Title: ES1 mitochondrial-like protein (ROHU_006021) in Labeo rohita

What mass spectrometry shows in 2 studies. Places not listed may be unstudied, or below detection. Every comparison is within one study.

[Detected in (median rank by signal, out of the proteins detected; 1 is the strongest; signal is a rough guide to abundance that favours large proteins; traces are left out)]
kidney  no. 100 of 820 (1 study)
kidney (Labeo rohita with Edwardsiella tarda)  no. 160 of 660 (1 study)
intestine  no. 360 of 2000 (1 study)